== Neurospora crassa grp78, Endoplasmic reticulum chaperone BiP ==

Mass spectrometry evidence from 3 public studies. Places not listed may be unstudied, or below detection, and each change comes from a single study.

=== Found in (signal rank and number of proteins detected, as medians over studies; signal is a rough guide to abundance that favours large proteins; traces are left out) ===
- conidia — rank 24 of 3600 (1 study)
- mycelium — rank 39 of 3600 (1 study)
- cultured cells — rank 190 of 3200 (2 studies, 140 to 230)